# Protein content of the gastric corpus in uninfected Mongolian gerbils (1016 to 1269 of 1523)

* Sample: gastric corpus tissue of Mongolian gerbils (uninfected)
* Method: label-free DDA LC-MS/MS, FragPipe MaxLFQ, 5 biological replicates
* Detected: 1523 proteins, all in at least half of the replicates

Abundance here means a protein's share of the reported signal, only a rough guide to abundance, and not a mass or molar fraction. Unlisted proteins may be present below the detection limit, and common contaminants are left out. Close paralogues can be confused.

Rank,Gene or accession,Protein,Organism,Share (ppm),Detected in
1016,XP_021489880.1,"carnitine O-palmitoyltransferase 1, liver isoform",,63,5/5
1017,XP_021501190.1,E3 UFM1-protein ligase 1,,63,5/5
1018,XP_021514408.1,5-oxoprolinase isoform X1,,63,5/5
1019,XP_021512301.1,ferritin light chain,,63,5/5
1020,XP_021502677.1,LIM domain only protein 7 isoform X3,,63,5/5
1021,XP_021485872.1,"eukaryotic translation initiation factor 3 subunit L-like, partial",,62,4/5
1022,XP_021498083.1,vinexin isoform X1,,62,5/5
1023,XP_021489718.1,ras-related protein R-Ras isoform X1,,62,5/5
1024,Rab8a,Ras-related protein Rab-8A,Mus musculus,62,5/5
1025,XP_021500889.1,"thioredoxin reductase 2, mitochondrial isoform X1",,62,5/5
1026,Arf4,ADP-ribosylation factor 4,Mus musculus,62,5/5
1027,XP_021484170.1,"desmoglein-2, partial",,62,5/5
1028,XP_021515508.1,bifunctional 3'-phosphoadenosine 5'-phosphosulfate synthase 2 isoform X1,,62,5/5
1029,XP_021515993.1,utrophin,,62,5/5
1030,XP_021509772.1,GTPase KRas isoform X2,,61,4/5
1031,XP_021499092.1,kynurenine--oxoglutarate transaminase 3 isoform X1,,61,5/5
1032,XP_005079916.1,MAP kinase-activated protein kinase 2,,61,4/5
1033,XP_021504481.1,E3 ubiquitin/ISG15 ligase TRIM25 isoform X1,,61,5/5
1034,XP_021493584.1,probable ATP-dependent RNA helicase DDX6,,61,5/5
1035,XP_021489884.1,monocarboxylate transporter 1,,61,5/5
1036,XP_021497767.1,,,61,4/5
1037,XP_021498462.1,band 3 anion transport protein,,61,5/5
1038,XP_021500366.1,dnaJ homolog subfamily A member 2,,61,5/5
1039,XP_021519878.1,prenylated Rab acceptor protein 1,,60,4/5
1040,XP_021505412.1,"39S ribosomal protein L43, mitochondrial",,60,5/5
1041,XP_021483449.1,eukaryotic translation initiation factor 4 gamma 2,,60,5/5
1042,XP_021487171.1,"arginine--tRNA ligase, cytoplasmic",,60,5/5
1043,XP_021488195.1,Golgi apparatus protein 1,,60,4/5
1044,XP_021494961.1,cytosolic 10-formyltetrahydrofolate dehydrogenase,,60,5/5
1045,XP_021516523.1,glutamine--fructose-6-phosphate aminotransferase [isomerizing] 1 isoform X1,,60,5/5
1046,XP_021520376.1,occludin,,59,5/5
1047,XP_021506711.1,cell cycle control protein 50B,,59,5/5
1048,XP_021508306.1,cytoplasmic FMR1-interacting protein 1 isoform X1,,59,5/5
1049,XP_004600816.1,eukaryotic translation initiation factor 3 subunit K isoform X1,,59,4/5
1050,XP_021485341.1,murinoglobulin-2-like,,59,5/5
1051,XP_005076622.1,F-actin-capping protein subunit alpha-1,,59,5/5
1052,NP_001129403.1,cyclin-dependent-like kinase 5,,59,5/5
1053,XP_021483902.1,microtubule-associated protein 6 isoform X1,,59,4/5
1054,XP_021510050.1,nucleolar protein 58 isoform X1,,59,3/5
1055,XP_021488974.1,SH3 domain-binding glutamic acid-rich-like protein 2,,59,4/5
1056,XP_021488702.1,"ATP-dependent Clp protease proteolytic subunit, mitochondrial",,59,4/5
1057,XP_021492652.1,tyrosine-protein phosphatase non-receptor type 6 isoform X1,,58,5/5
1058,XP_021497413.1,SUMO-activating enzyme subunit 2 isoform X1,,58,5/5
1059,XP_021492222.1,"ornithine aminotransferase, mitochondrial",,58,5/5
1060,XP_021500362.1,vacuolar protein sorting-associated protein 35,,58,5/5
1061,XP_021506441.1,ADP/ATP translocase 1,,58,5/5
1062,XP_021491699.1,signal recognition particle subunit SRP68,,58,5/5
1063,XP_021483278.1,structural maintenance of chromosomes protein 1A,,58,5/5
1064,XP_021485672.1,LEM domain-containing protein 2,,58,5/5
1065,XP_021501328.1,inositol monophosphatase 1,,58,3/5
1066,XP_021487750.1,thymidylate kinase,,57,4/5
1067,XP_021482016.1,fatty aldehyde dehydrogenase isoform X1,,57,5/5
1068,XP_021492983.1,septin-8 isoform X1,,57,4/5
1069,XP_021497172.1,collagen alpha-1(XV) chain isoform X1,,57,5/5
1070,XP_021504630.1,tight junction protein ZO-2 isoform X1,,57,5/5
1071,XP_021486314.1,"acyl-coenzyme A thioesterase 2, mitochondrial-like, partial",,57,5/5
1072,XP_021484314.1,protein SON isoform X1,,57,5/5
1073,XP_021518919.1,zinc finger protein 22,,57,4/5
1074,XP_021519038.1,"39S ribosomal protein L41, mitochondrial",,57,5/5
1075,XP_021484642.1,"ankyrin-3-like, partial",,57,4/5
1076,XP_021510879.1,leucine-rich repeat-containing protein 47,,57,5/5
1077,XP_021509701.1,cdc42 effector protein 1,,57,3/5
1078,XP_021516783.1,non-specific lipid-transfer protein,,56,5/5
1079,XP_021503753.1,N-acetylgalactosaminyltransferase 7 isoform X1,,56,4/5
1080,XP_021492327.1,aminopeptidase B,,56,5/5
1081,XP_021509298.1,CDGSH iron-sulfur domain-containing protein 2,,56,5/5
1082,XP_021495141.1,polyadenylate-binding protein 4 isoform X1,,56,5/5
1083,XP_021484172.1,"desmoglein-2-like, partial",,56,5/5
1084,XP_021516956.1,eukaryotic translation initiation factor 3 subunit H,,56,5/5
1085,XP_021482607.1,55 kDa erythrocyte membrane protein,,56,5/5
1086,XP_021502527.1,LIM and SH3 domain protein 1,,56,3/5
1087,XP_021496189.1,glutathione synthetase,,56,5/5
1088,XP_021498774.1,"acyl-CoA synthetase family member 2, mitochondrial, partial",,56,4/5
1089,XP_021497873.1,apolipoprotein E,,56,5/5
1090,XP_021491471.1,"3'(2'),5'-bisphosphate nucleotidase 1 isoform X1",,55,5/5
1091,XP_021506202.1,U4/U6 small nuclear ribonucleoprotein Prp3 isoform X1,,55,4/5
1092,XP_021511017.1,cytoplasmic dynein 1 light intermediate chain 2,,55,5/5
1093,XP_021511183.1,acetolactate synthase-like protein,,55,4/5
1094,XP_021502222.1,phosphatidylinositide phosphatase SAC1,,55,5/5
1095,XP_021482908.1,aminoacyl tRNA synthase complex-interacting multifunctional protein 1 isoform X2,,55,5/5
1096,XP_021488145.1,serine/arginine repetitive matrix protein 2 isoform X1,,55,4/5
1097,XP_021501914.1,dnaJ homolog subfamily C member 5,,55,4/5
1098,XP_021505405.1,26S proteasome non-ATPase regulatory subunit 1,,55,5/5
1099,XP_021489229.1,chondroitin sulfate proteoglycan 4,,55,5/5
1100,XP_021489450.1,protein phosphatase 1 regulatory subunit 12B-like,,55,5/5
1101,XP_021498096.1,cell cycle and apoptosis regulator protein 2 isoform X1,,54,5/5
1102,XP_021483081.1,"isoleucine--tRNA ligase, cytoplasmic",,54,5/5
1103,XP_021502755.1,"NADH dehydrogenase [ubiquinone] iron-sulfur protein 2, mitochondrial",,54,5/5
1104,XP_021488844.1,endoplasmic reticulum resident protein 29,,54,5/5
1105,XP_021508293.1,"28S ribosomal protein S5, mitochondrial",,54,4/5
1106,XP_021506190.1,cytosolic purine 5'-nucleotidase isoform X1,,54,5/5
1107,XP_021488806.1,"methylcrotonoyl-CoA carboxylase subunit alpha, mitochondrial",,54,3/5
1108,XP_021491467.1,mitochondrial amidoxime reducing component 2,,54,5/5
1109,XP_021511232.1,Golgi resident protein,,54,4/5
1110,XP_021515912.1,carbonic anhydrase 13 isoform X1,,53,4/5
1111,XP_021506833.1,phosphatidate cytidylyltransferase 2,,53,5/5
1112,XP_021513718.1,prolow-density lipoprotein receptor-related protein 1,,53,5/5
1113,XP_021483069.1,TRIO and F-actin-binding protein isoform X1,,53,4/5
1114,XP_021488909.1,CLIP-associating protein 1 isoform X11,,53,5/5
1115,XP_021501429.1,cTAGE family member 5 isoform X1,,52,5/5
1116,XP_021505384.1,cystatin-B,,52,4/5
1117,SMC3,Structural maintenance of chromosomes protein 3,Pongo abelii,52,5/5
1118,XP_021489678.1,src substrate cortactin isoform X1,,52,4/5
1119,XP_021516522.1,AP2-associated protein kinase 1,,52,5/5
1120,NP_001181530.1,rho-related,,52,4/5
1121,XP_021488472.1,NAD(P)H dehydrogenase [quinone] 1 isoform X1,,52,5/5
1122,XP_021486721.1,"N-alpha-acetyltransferase 15, NatA auxiliary subunit",,52,4/5
1123,XP_021511514.1,"tenascin-X-like, partial",,52,5/5
1124,XP_021517416.1,"delta-sarcoglycan, partial",,52,4/5
1125,XP_021497838.1,cleft lip and palate transmembrane protein 1,,51,3/5
1126,XP_021509336.1,leukocyte elastase inhibitor,,51,5/5
1127,XP_021495177.1,protein flightless-1 homolog isoform X1,,51,5/5
1128,XP_021488106.1,"heat shock protein 75 kDa, mitochondrial",,51,4/5
1129,XP_021500156.1,transmembrane 9 superfamily member 2,,51,5/5
1130,XP_021486956.1,insulin-degrading enzyme isoform X2,,51,5/5
1131,XP_021488413.1,synaptobrevin homolog YKT6,,51,5/5
1132,XP_021503025.1,ensconsin isoform X2,,51,5/5
1133,XP_021488425.1,transmembrane emp24 domain-containing protein 4,,51,5/5
1134,Tpm2,Tropomyosin beta chain,Rattus norvegicus,50,4/5
1135,XP_021513686.1,"serine hydroxymethyltransferase, mitochondrial isoform X1",,50,4/5
1136,XP_021516114.1,fumarylacetoacetase,,50,5/5
1137,XP_021507024.1,ATP-binding cassette sub-family F member 1,,50,5/5
1138,XP_021496763.1,protein transport protein Sec16A isoform X1,,50,5/5
1139,XP_021514145.1,peroxisomal bifunctional enzyme,,50,5/5
1140,XP_021512391.1,E3 SUMO-protein ligase RanBP2 isoform X1,,50,5/5
1141,XP_021491656.1,peroxisomal acyl-coenzyme A oxidase 1 isoform X2,,50,4/5
1142,XP_021499274.1,"phytanoyl-CoA dioxygenase, peroxisomal",,50,5/5
1143,XP_021509431.1,D-dopachrome decarboxylase,,50,3/5
1144,XP_021497932.1,stress-induced-phosphoprotein 1,,50,5/5
1145,XP_021507112.1,cell division cycle and apoptosis regulator protein 1,,50,5/5
1146,XP_021510977.1,"laminin subunit alpha-2-like, partial",,49,5/5
1147,XP_021490309.1,"myosin light chain kinase, smooth muscle isoform X2",,49,3/5
1148,Tnpo1,Transportin-1,Mus musculus,49,5/5
1149,XP_021510444.1,SWI/SNF complex subunit SMARCC2 isoform X1,,49,5/5
1150,XP_021502415.1,ubiquitin-associated protein 2-like isoform X1,,49,5/5
1151,XP_021511878.1,serine/threonine-protein phosphatase PP1-alpha catalytic subunit,,49,4/5
1152,XP_021511158.1,protein RER1,,49,3/5
1153,XP_021505363.1,"ATP-dependent 6-phosphofructokinase, liver type",,49,5/5
1154,XP_021489310.1,protein enabled homolog isoform X1,,49,4/5
1155,XP_021505221.1,endophilin-B2 isoform X2,,49,5/5
1156,XP_021484297.1,trifunctional purine biosynthetic protein adenosine-3,,48,5/5
1157,XP_021493057.1,L-xylulose reductase,,48,3/5
1158,XP_021498719.1,serum deprivation-response protein,,48,5/5
1159,XP_021487307.1,acylcarnitine hydrolase-like isoform X1,,48,4/5
1160,XP_021511544.1,complement C4-A,,48,5/5
1161,XP_021507051.1,basic leucine zipper and W2 domain-containing protein 2,,48,3/5
1162,XP_021501693.1,"28S ribosomal protein S35, mitochondrial isoform X1",,48,5/5
1163,XP_021512744.1,"presequence protease, mitochondrial isoform X1",,48,5/5
1164,XP_021512027.1,ankycorbin isoform X1,,48,5/5
1165,XP_021512762.1,U5 small nuclear ribonucleoprotein 200 kDa helicase,,48,5/5
1166,XP_021487952.1,dnaJ homolog subfamily B member 1,,47,5/5
1167,XP_021498547.1,182 kDa tankyrase-1-binding protein isoform X1,,47,5/5
1168,XP_021492203.1,glyoxalase domain-containing protein 4 isoform X2,,47,4/5
1169,XP_021518311.1,fibronectin type-III domain-containing protein 3A,,47,5/5
1170,XP_021516099.1,la-related protein 1 isoform X1,,47,5/5
1171,XP_021492686.1,chromodomain-helicase-DNA-binding protein 4 isoform X1,,47,5/5
1172,XP_021503383.1,phosphoglucomutase-2 isoform X1,,47,5/5
1173,XP_021490174.1,"stomatin-like protein 2, mitochondrial isoform X1",,47,5/5
1174,XP_021495584.1,rab11 family-interacting protein 1 isoform X1,,47,5/5
1175,XP_021497853.1,basal cell adhesion molecule,,47,3/5
1176,Naa50,N-alpha-acetyltransferase 50,Mus musculus,47,5/5
1177,XP_021504992.1,"39S ribosomal protein L14, mitochondrial",,46,4/5
1178,XP_021518868.1,B-cell receptor-associated protein 29,,46,3/5
1179,XP_021517240.1,rho-associated protein kinase 1 isoform X1,,46,5/5
1180,XP_021483014.1,very-long-chain 3-oxoacyl-CoA reductase,,46,4/5
1181,XP_021504882.1,choline transporter-like protein 2 isoform X1,,46,3/5
1182,XP_021487942.1,phenylalanine--tRNA ligase alpha subunit,,45,4/5
1183,XP_021494793.1,vesicular integral-membrane protein VIP36,,45,3/5
1184,XP_021496876.1,bifunctional coenzyme A synthase,,45,5/5
1185,XP_021491591.1,sulfotransferase 1A1,,45,5/5
1186,XP_021493193.1,ATP-dependent (S)-NAD(P)H-hydrate dehydratase isoform X1,,45,5/5
1187,XP_021507721.1,sphingosine-1-phosphate phosphatase 1,,45,5/5
1188,XP_021507243.1,protein PRRC1,,45,4/5
1189,XP_021489820.1,prostaglandin reductase 2 isoform X1,,45,4/5
1190,XP_021504579.1,lamin-B2 isoform X1,,45,5/5
1191,XP_021505408.1,nucleolin,,45,5/5
1192,XP_021502206.1,,,44,3/5
1193,XP_021518495.1,copine-3 isoform X1,,44,5/5
1194,XP_021517326.1,V-type proton ATPase subunit C 1 isoform X2,,44,4/5
1195,XP_021501158.1,"spectrin alpha chain, non-erythrocytic 1 isoform X1",,44,5/5
1196,XP_021499025.1,dual specificity mitogen-activated protein kinase kinase 4 isoform X1,,43,5/5
1197,XP_021518811.1,RNA-binding protein Raly isoform X2,,43,4/5
1198,XP_021520067.1,probable hydrolase PNKD isoform X3,,43,5/5
1199,XP_021488085.1,heme oxygenase 2,,43,5/5
1200,XP_021486128.1,"V-type proton ATPase catalytic subunit A-like, partial",,43,3/5
1201,XP_021484080.1,"voltage-dependent calcium channel subunit alpha-2/delta-1-like, partial",,43,4/5
1202,XP_021509715.1,"protein transport protein Sec24D-like, partial",,43,5/5
1203,XP_021518084.1,dystonin isoform X1,,43,5/5
1204,XP_021489950.1,26S protease regulatory subunit 8,,43,5/5
1205,XP_021489281.1,pre-mRNA-processing-splicing factor 8,,43,5/5
1206,XP_021504598.1,splicing factor 3A subunit 2,,43,5/5
1207,XP_021488640.1,"lon protease homolog, mitochondrial",,43,5/5
1208,XP_021513490.1,dynactin subunit 2 isoform X1,,42,5/5
1209,XP_021483038.1,"NSFL1 cofactor p47-like, partial",,42,4/5
1210,XP_021518832.1,"microtubule-actin cross-linking factor 1, partial",,42,5/5
1211,XP_021509768.1,ribosomal L1 domain-containing protein 1,,42,5/5
1212,XP_021493821.1,microtubule-associated protein 1S,,42,5/5
1213,XP_005344733.1,ribosome maturation protein SBDS,,42,5/5
1214,XP_021486298.1,"acyl-coenzyme A thioesterase 9, mitochondrial, partial",,42,5/5
1215,XP_021514866.1,probable ubiquitin carboxyl-terminal hydrolase FAF-X,,42,5/5
1216,SEC61A1,Protein transport protein Sec61 subunit alpha isoform 1,Pongo abelii,42,3/5
1217,XP_021501213.1,eukaryotic translation initiation factor 5,,42,5/5
1218,XP_021494600.1,plexin-B2 isoform X1,,42,4/5
1219,XP_021508749.1,extended synaptotagmin-2 isoform X1,,42,4/5
1220,XP_021496020.1,"39S ribosomal protein S30, mitochondrial",,42,3/5
1221,XP_016021296.1,ras-related protein Rab-5B,,41,5/5
1222,XP_021483921.1,transcription elongation regulator 1,,41,5/5
1223,XP_021508100.1,SUN domain-containing protein 2 isoform X1,,41,5/5
1224,XP_021488066.1,putative oxidoreductase,,41,5/5
1225,XP_021500045.1,translocation protein SEC63 homolog isoform X1,,41,5/5
1226,Eif4h,Eukaryotic translation initiation factor 4H,Mus musculus,41,4/5
1227,XP_021482225.1,F-BAR domain only protein 2,,41,5/5
1228,XP_021498029.1,"methionine--tRNA ligase, mitochondrial",,41,3/5
1229,XP_021482611.1,Golgi-associated plant pathogenesis-related protein 1,,41,3/5
1230,XP_021505579.1,protein FAM3D isoform X1,,41,4/5
1231,XP_021518315.1,mannose-1-phosphate guanyltransferase beta,,40,3/5
1232,XP_021487509.1,inter-alpha-trypsin inhibitor heavy chain H5,,40,4/5
1233,XP_021497951.1,"1-phosphatidylinositol 4,5-bisphosphate phosphodiesterase beta-3",,40,5/5
1234,XP_021494277.1,phenylalanine--tRNA ligase beta subunit,,40,4/5
1235,XP_021514799.1,proteasome subunit alpha type-6,,40,4/5
1236,XP_021488535.1,26S proteasome non-ATPase regulatory subunit 7,,40,5/5
1237,XP_021504789.1,stromal membrane-associated protein 1 isoform X1,,40,3/5
1238,XP_021504090.1,signal recognition particle receptor subunit alpha,,40,5/5
1239,XP_021498494.1,adenylyl cyclase-associated protein 2 isoform X1,,40,4/5
1240,XP_021490289.1,fibrinogen gamma chain isoform X1,,40,4/5
1241,XP_021497676.1,CDK5 regulatory subunit-associated protein 3,,40,5/5
1242,Prkca,Protein kinase C alpha type,Rattus norvegicus,39,4/5
1243,XP_021505735.1,collagen alpha-1(XIV) chain isoform X1,,39,4/5
1244,XP_021515925.1,arf-GAP domain and FG repeat-containing protein 1 isoform X1,,39,3/5
1245,XP_021490864.1,"choline dehydrogenase, mitochondrial",,39,5/5
1246,XP_021511409.1,cAMP-dependent protein kinase type I-alpha regulatory subunit,,39,5/5
1247,XP_021488095.1,coronin-7 isoform X3,,39,3/5
1248,XP_021515821.1,"1-phosphatidylinositol 4,5-bisphosphate phosphodiesterase beta-4, partial",,39,5/5
1249,XP_021482085.1,"creatine kinase S-type, mitochondrial",,39,5/5
1250,XP_021510364.1,mannosyl-oligosaccharide glucosidase,,38,5/5
1251,XP_021484886.1,murinoglobulin-1-like,,38,4/5
1252,XP_021485845.1,peptidyl-prolyl cis-trans isomerase FKBP5,,38,5/5
1253,XP_021504878.1,ribonucleoprotein PTB-binding 1,,38,5/5
1254,XP_021515302.1,elongation factor,,38,5/5
1255,XP_021486058.1,"grpE protein homolog 1, mitochondrial",,38,4/5
1256,XP_021509333.1,RNA-binding protein 25 isoform X1,,37,4/5
1257,XP_005338569.1,high mobility group protein B3 isoform X1,,37,4/5
1258,XP_021488043.1,D-3-phosphoglycerate dehydrogenase,,37,4/5
1259,Dnaja1,DnaJ homolog subfamily A member 1,Mus musculus,37,5/5
1260,XP_021510227.1,MAGUK p55 subfamily member 7,,37,4/5
1261,XP_021501934.1,sickle tail protein homolog isoform X1,,37,5/5
1262,XP_021487058.1,microtubule-actin cross-linking factor 1-like,,37,4/5
1263,XP_021515786.1,hypoxanthine-guanine phosphoribosyltransferase,,37,5/5
1264,XP_021516075.1,calcyclin-binding protein,,37,3/5
1265,XP_021506062.1,PC4 and SFRS1-interacting protein isoform X1,,36,4/5
1266,XP_021517448.1,transducin beta-like protein 2 isoform X1,,36,4/5
1267,XP_021519633.1,eosinophil peroxidase,,36,4/5
1268,XP_021501440.1,pinin,,36,3/5
1269,XP_021486022.1,"NAD-dependent protein deacylase sirtuin-5, mitochondrial",,36,4/5